GGDEF domain protein (PP_0165), Pseudomonas putida [Q88RG5]

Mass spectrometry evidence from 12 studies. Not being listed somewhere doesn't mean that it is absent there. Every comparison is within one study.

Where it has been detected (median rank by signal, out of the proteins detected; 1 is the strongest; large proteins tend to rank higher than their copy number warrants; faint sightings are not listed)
cultured cells: rank 920 of 2000 (12 studies, middle half 800 to 1100)

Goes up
Pseudomonas putida KT2440 wild-type strain cultures | acetate vs glucose as carbon source | 2.2× (n=3)
Pseudomonas putida KT2440 CRISPRi strains engineered for isoprenol production | CRISPRi PP_0368+PP_0812+PP_0814 vs control strain | 2.2× (n=3)

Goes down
engineered Pseudomonas putida KT2440 strain 2162 cells | gacA deletion vs parent strain | 3.5× (n=4)
Pseudomonas putida KT2440 strain HGL0496 cultured in M9 glucose medium | isoprenol vs no isoprenol | 1.8× (n=3)
cells of engineered Pseudomonas putida KT2440 strains | evolved strain LSM1 vs parental strain JE3692, both in high sugar mixture medium | 3.7× (n=4)
Pseudomonas putida KT2440 engineered strain 2595 | 48 h vs 8 h in tubes | 1.7× (n=3)
genome-reduced Pseudomonas putida KT2440 SEM1.4 cells grown on acetate minimal medium | acetate-evolved clone vs parental strain, both grown in 100 mM acetate | 7.9× (n=4)
genome-reduced Pseudomonas putida KT2440 SEM1.4 cells grown on acetate minimal medium | gacA E197K and fabB L77P double mutant vs parental strain, both grown in 100 mM acetate | 4.3× (n=4)